dtpA, Dipeptide and tripeptide permease A in Escherichia coli

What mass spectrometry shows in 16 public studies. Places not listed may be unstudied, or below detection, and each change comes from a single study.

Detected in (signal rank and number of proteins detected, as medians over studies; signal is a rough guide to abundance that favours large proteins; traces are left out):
- cultured cells: #900 of 2200 (10 studies, middle half 830 to 1100)
- biofilm: #1300 of 2400 (1 study)
- biofilm (Proteus mirabilis with Escherichia coli): #2600 of 5300 (1 study)
- biofilm (Proteus mirabilis with Escherichia coli with Enterococcus faecalis): #3100 of 5700 (1 study)

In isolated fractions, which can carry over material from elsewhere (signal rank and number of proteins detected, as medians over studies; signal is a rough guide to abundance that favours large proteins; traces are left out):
- cultured cells, membrane vesicles, gradient fraction 3: #220 of 1600 (1 study)
- cultured cells, membrane vesicles, gradient fraction 4: #240 of 2000 (1 study)
- cultured cells, membrane vesicles, gradient fraction 2: #160 of 760 (1 study)
- cultured cells, membrane vesicles, gradient fraction 5: #290 of 2000 (1 study)
- cultured cells, membrane vesicles, gradient fraction 10: #260 of 1100 (1 study)
- cultured cells, membrane vesicles, gradient fraction 6: #340 of 2000 (1 study)
- cultured cells, membrane vesicles, gradient fraction 7: #420 of 2000 (1 study)
- cultured cells, membrane vesicles, gradient fraction 11: #420 of 1900 (1 study)
- cultured cells, membranes: #450 of 2000 (1 study)
- cultured cells, membrane vesicles: #400 of 1500 (1 study)
- cultured cells, membrane vesicles, gradient fraction 8: #460 of 2000 (1 study)

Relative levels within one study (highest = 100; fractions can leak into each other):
- fractions of cultured cells: membrane vesicles, gradient fraction 4 100, membrane vesicles, gradient fraction 3 95, membrane vesicles, gradient fraction 5 76, membrane vesicles, gradient fraction 2 68, down to membrane vesicles 41
- fractions of cultured cells: Tris/SDS-soluble fraction 100, Tris/Triton X-100-soluble fraction 69

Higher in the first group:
- TMN vs water control, in biofilms of Escherichia coli strain Ec223: 2.2× (n=4)
- 90 min outgrowth vs stationary phase (0 min), in Escherichia coli K-12 cells growing in LB: 10× (n=2)
- corramycin (0.125x MIC) vs DMSO, in Escherichia coli ATCC 25922 cells grown in LB to early stationary phase: 1.6× (n=4)

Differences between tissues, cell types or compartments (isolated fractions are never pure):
- Tris/Triton X-100-soluble fraction vs Tris-soluble fraction, in Escherichia coli K-12 MG1655 cells grown in LB to early stationary phase: quantified only in Triton-soluble (n=3)
- Tris/SDS-soluble fraction vs Tris-soluble fraction, in Escherichia coli K-12 MG1655 cells grown in LB to early stationary phase: quantified only in SDS-soluble (n=3)